# EH domain containing 1 (EHD1) in Chlorocebus sabaeus [A0A0D9R4X7]

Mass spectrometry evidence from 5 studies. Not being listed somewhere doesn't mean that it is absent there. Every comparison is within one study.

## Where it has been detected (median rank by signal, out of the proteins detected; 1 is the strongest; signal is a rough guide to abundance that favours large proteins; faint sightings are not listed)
* Vero E6 cells | #410 of 5100 (2 studies, 270 to 560)
* Vero E6 cells (Chlorocebus sabaeus with Severe acute respiratory syndrome coronavirus 2) | #680 of 4300 (4 studies, 310 to 1100)
* COS-7 cells | #1100 of 7900 (1 study)